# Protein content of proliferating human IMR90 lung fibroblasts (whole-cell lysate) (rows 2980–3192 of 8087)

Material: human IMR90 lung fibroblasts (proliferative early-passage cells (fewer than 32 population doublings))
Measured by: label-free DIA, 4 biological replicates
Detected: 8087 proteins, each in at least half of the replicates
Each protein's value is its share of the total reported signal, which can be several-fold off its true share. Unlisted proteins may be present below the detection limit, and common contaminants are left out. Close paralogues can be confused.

gene	description	abundance (ppm)
NF1	Neurofibromin	28
MMUT	Methylmalonyl-CoA mutase, mitochondrial	28
PPIL1	Peptidyl-prolyl cis-trans isomerase-like 1	28
PITPNA	Phosphatidylinositol transfer protein alpha isoform	28
USP24	Ubiquitin carboxyl-terminal hydrolase 24	28
DNAJB6	DnaJ homolog subfamily B member 6	28
RND3	Rho-related GTP-binding protein RhoE	28
FTO	Alpha-ketoglutarate-dependent dioxygenase FTO	28
ABHD14B	Putative protein-lysine deacylase ABHD14B	28
FXR2	RNA-binding protein FXR2	28
PTCD3	Small ribosomal subunit protein mS39	28
FABP4	Fatty acid-binding protein, adipocyte	28
GLT8D1	Glycosyltransferase 8 domain-containing protein 1	28
CYB5A	Cytochrome b5	28
POGZ	Pogo transposable element with ZNF domain	28
MRPS9	Small ribosomal subunit protein uS9m	28
COG2	Conserved oligomeric Golgi complex subunit 2	28
FAM120B	Constitutive coactivator of peroxisome proliferator-activated receptor gamma	28
WASHC2A	WASH complex subunit 2A	28
DNMBP	Dynamin-binding protein	28
IMP3	U3 small nucleolar ribonucleoprotein protein IMP3	28
DBT	Lipoamide acyltransferase component of branched-chain alpha-keto acid dehydrogenase complex, mitochondrial	28
SQOR	Sulfide:quinone oxidoreductase, mitochondrial	28
XIAP	E3 ubiquitin-protein ligase XIAP	28
CDC34	Ubiquitin-conjugating enzyme E2 R1	28
LDAF1	Lipid droplet assembly factor 1	28
STAG1	Cohesin subunit SA-1	28
B4GALT1	Beta-1,4-galactosyltransferase 1	28
PHLDA2	Pleckstrin homology-like domain family A member 2	28
SQLE	Squalene monooxygenase	28
RPP30	Ribonuclease P protein subunit p30	28
PDS5B	Sister chromatid cohesion protein PDS5 homolog B	28
LAS1L	Ribosomal biogenesis protein LAS1L	28
GTPBP1	GTP-binding protein 1	28
RACGAP1	Rac GTPase-activating protein 1	28
SLC17A5	Sialin	28
EXOSC3	Exosome complex component RRP40	28
HS2ST1	Heparan sulfate 2-O-sulfotransferase 1	28
PSMB9	Proteasome subunit beta type-9	28
MRPS27	Small ribosomal subunit protein mS27	28
NUP37	Nucleoporin Nup37	28
TTC38	Tetratricopeptide repeat protein 38	28
NCOA4	Nuclear receptor coactivator 4	28
DDRGK1	DDRGK domain-containing protein 1	28
IKBKG	NF-kappa-B essential modulator	28
MT-ND4	NADH-ubiquinone oxidoreductase chain 4	28
PGP	Glycerol-3-phosphate phosphatase	28
GEMIN5	Gem-associated protein 5	28
OGT	UDP-N-acetylglucosamine--peptide N-acetylglucosaminyltransferase 110 kDa subunit	28
DIP2B	Disco-interacting protein 2 homolog B	28
TRMT6	tRNA (adenine(58)-N(1))-methyltransferase non-catalytic subunit TRM6	28
DOCK10	Dedicator of cytokinesis protein 10	28
RIN1	Ras and Rab interactor 1	28
GNAI1	Guanine nucleotide-binding protein G(i) subunit alpha-1	28
ALG5	Dolichyl-phosphate beta-glucosyltransferase	28
PAF1	RNA polymerase II-associated factor 1 homolog	28
HSPA14	Heat shock 70 kDa protein 14	28
SNAP23	Synaptosomal-associated protein 23	28
RIF1	Telomere-associated protein RIF1	28
MT-ND2	NADH-ubiquinone oxidoreductase chain 2	28
AKT1S1	Proline-rich AKT1 substrate 1	28
GNE	Bifunctional UDP-N-acetylglucosamine 2-epimerase/N-acetylmannosamine kinase	28
PRCC	Proline-rich protein PRCC	28
CDK6	Cyclin-dependent kinase 6	28
DOCK1	Dedicator of cytokinesis protein 1	28
TBCE	Tubulin-specific chaperone E	28
CLPP	ATP-dependent Clp protease proteolytic subunit, mitochondrial	27
IWS1	Protein IWS1 homolog	27
RBM19	Probable RNA-binding protein 19	27
DLGAP5	Disks large-associated protein 5	27
MYO1E	Unconventional myosin-Ie	27
NEU1	Sialidase-1	27
COMMD2	COMM domain-containing protein 2	27
GSPT2	Eukaryotic peptide chain release factor GTP-binding subunit ERF3B	27
DERL2	Derlin-2	27
MT-CYB	Cytochrome b	27
COPS7B	COP9 signalosome complex subunit 7b	27
TBC1D13	TBC1 domain family member 13	27
FBXO22	F-box only protein 22	27
RIPK2	Receptor-interacting serine/threonine-protein kinase 2	27
ECH1	Delta(3,5)-Delta(2,4)-dienoyl-CoA isomerase, mitochondrial	27
CDC42BPB	Serine/threonine-protein kinase MRCK beta	27
PODXL	Podocalyxin	27
PAK1	Serine/threonine-protein kinase PAK 1	27
SMARCD2	SWI/SNF-related matrix-associated actin-dependent regulator of chromatin subfamily D member 2	27
DIAPH2	Protein diaphanous homolog 2	27
ACSS2	Acetyl-coenzyme A synthetase, cytoplasmic	27
FTSJ3	pre-rRNA 2'-O-ribose RNA methyltransferase FTSJ3	27
CMBL	Carboxymethylenebutenolidase homolog	27
UBE2A	Ubiquitin-conjugating enzyme E2 A	27
NECAP1	Adaptin ear-binding coat-associated protein 1	27
ZFPL1	Zinc finger protein-like 1	27
ENPP1	Ectonucleotide pyrophosphatase/phosphodiesterase family member 1	27
STK10	Serine/threonine-protein kinase 10	27
STXBP4	Syntaxin-binding protein 4	27
POGLUT1	Protein O-glucosyltransferase 1	27
LMOD1	Leiomodin-1	27
KDSR	3-ketodihydrosphingosine reductase	27
SHROOM3	Protein Shroom3	27
CTIF	CBP80/20-dependent translation initiation factor	27
THOC2	THO complex subunit 2	27
CDC73	Parafibromin	27
XRCC1	DNA repair protein XRCC1	27
CAPN5	Calpain-5	27
MRPL17	Large ribosomal subunit protein bL17m	27
DCBLD2	Discoidin, CUB and LCCL domain-containing protein 2	27
SERPINB9	Serpin B9	27
DLGAP4	Disks large-associated protein 4	27
KIF13A	Kinesin-like protein KIF13A	27
CIAO1	Probable cytosolic iron-sulfur protein assembly protein CIAO1	27
NBR1	Next to BRCA1 gene 1 protein	27
EXOSC7	Exosome complex component RRP42	27
LARP4B	La-related protein 4B	27
SLFN5	Schlafen family member 5	27
RBM12B	RNA-binding protein 12B	27
TEAD1	Transcriptional enhancer factor TEF-1	27
PPP1R2	Protein phosphatase inhibitor 2	27
PPIL4	Peptidyl-prolyl cis-trans isomerase-like 4	27
DPY19L1	Dpy-19 like C-mannosyltransferase 1	27
RBM15	RNA-binding protein 15	27
YME1L1	ATP-dependent zinc metalloprotease YME1L1	27
GIT2	ARF GTPase-activating protein GIT2	27
CCZ1B/CCZ1	Vacuolar fusion protein CCZ1 homolog B	27
DDX54	ATP-dependent RNA helicase DDX54	27
CDC23	Cell division cycle protein 23 homolog	27
AMDHD2	N-acetylglucosamine-6-phosphate deacetylase	27
CHM	Rab proteins geranylgeranyltransferase component A 1	27
SMPD4	Sphingomyelin phosphodiesterase 4	27
GAS2L1	Growth arrest specific 2 like 1	27
PAPOLA	Poly(A) polymerase alpha	27
SMYD5	Protein-lysine N-trimethyltransferase SMYD5	27
GLCE	D-glucuronyl C5-epimerase	27
TBRG4	FAST kinase domain-containing protein 4	26
UBP1	Upstream-binding protein 1	26
DOHH	Deoxyhypusine hydroxylase	26
APOL2	Apolipoprotein L2	26
FIP1L1	Pre-mRNA 3'-end-processing factor FIP1	26
EXOC6B	Exocyst complex component 6B	26
MRPL13	Large ribosomal subunit protein uL13m	26
FDXR	NADPH:adrenodoxin oxidoreductase, mitochondrial	26
RNMT	mRNA cap guanine-N(7) methyltransferase	26
ARHGEF28	Rho guanine nucleotide exchange factor 28	26
NOB1	RNA-binding protein NOB1	26
DOCK5	Dedicator of cytokinesis protein 5	26
FAM162A	Protein FAM162A	26
SMAD4	Mothers against decapentaplegic homolog 4	26
TRAF7	E3 ubiquitin-protein ligase TRAF7	26
PBRM1	Protein polybromo-1	26
UBE2S	Ubiquitin-conjugating enzyme E2 S	26
IREB2	Iron-responsive element-binding protein 2	26
SMAP2	Stromal membrane-associated protein 2	26
GUK1	Guanylate kinase	26
SCAMP1	Secretory carrier-associated membrane protein 1	26
MRPL15	Large ribosomal subunit protein uL15m	26
TTC9C	Tetratricopeptide repeat protein 9C	26
JUND	Transcription factor JunD	26
EXOSC4	Exosome complex component RRP41	26
LAPTM4B	Lysosomal-associated transmembrane protein 4B	26
TAOK3	Serine/threonine-protein kinase TAO3	26
PCIF1	mRNA (2'-O-methyladenosine-N(6)-)-methyltransferase	26
CDC16	Cell division cycle protein 16 homolog	26
ABLIM1	Actin-binding LIM protein 1	26
SLIRP	SRA stem-loop-interacting RNA-binding protein, mitochondrial	26
HSD17B11	Estradiol 17-beta-dehydrogenase 11	26
SLC44A1	Choline transporter-like protein 1	26
LCMT1	Leucine carboxyl methyltransferase 1	26
CYBC1	Cytochrome b-245 chaperone 1	26
DAGLB	Diacylglycerol lipase-beta	26
DDX52	Probable ATP-dependent RNA helicase DDX52	26
ATF1	Cyclic AMP-dependent transcription factor ATF-1	26
RRP15	RRP15-like protein	26
NHERF1	Na(+)/H(+) exchange regulatory cofactor NHE-RF1	26
SLC15A4	Solute carrier family 15 member 4	26
PRMT3	Protein arginine N-methyltransferase 3	26
STAMBP	STAM-binding protein	26
TNS2	Tensin-2	26
RABGGTB	Geranylgeranyl transferase type-2 subunit beta	26
EI24	Etoposide-induced protein 2.4 homolog	26
BTN2A1	Butyrophilin subfamily 2 member A1	26
CTSL	Procathepsin L	26
SUPT5H	Transcription elongation factor SPT5	26
RAB11FIP1	Rab11 family-interacting protein 1	26
LRIG1	Leucine-rich repeats and immunoglobulin-like domains protein 1	26
GALNT1	Polypeptide N-acetylgalactosaminyltransferase 1	26
CHERP	Calcium homeostasis endoplasmic reticulum protein	26
KIF1B	Kinesin-like protein KIF1B	26
PAAF1	Proteasomal ATPase-associated factor 1	26
PTDSS2	Phosphatidylserine synthase 2	26
DNPH1	5-hydroxymethyl-dUMP N-hydrolase	26
MYO6	Unconventional myosin-VI	26
TMEM87B	Transmembrane protein 87B	26
HIGD1A	HIG1 domain family member 1A, mitochondrial	26
FMNL3	Formin-like protein 3	26
CIT	Citron Rho-interacting kinase	26
PPAN	Suppressor of SWI4 1 homolog	26
NBEAL1	Neurobeachin like 1	26
SNAP29	Synaptosomal-associated protein 29	25
GLYR1	Cytokine-like nuclear factor N-PAC	25
KIAA2013	Uncharacterized protein KIAA2013	25
SKIC2	Superkiller complex protein 2	25
EIF2B4	Translation initiation factor eIF2B subunit delta	25
SCRIB	Protein scribble homolog	25
GK	Glycerol kinase	25
NEDD4	E3 ubiquitin-protein ligase NEDD4	25
HIP1	Huntingtin-interacting protein 1	25
ZNRD2	Protein ZNRD2	25
DPY30	Protein dpy-30 homolog	25
MAP3K20	Mitogen-activated protein kinase kinase kinase 20	25
LEO1	RNA polymerase-associated protein LEO1	25
COASY	Bifunctional coenzyme A synthase	25
RFC1	Replication factor C subunit 1	25
TMEM106B	Transmembrane protein 106B	25
MCRIP1	Mapk-regulated corepressor-interacting protein 1	25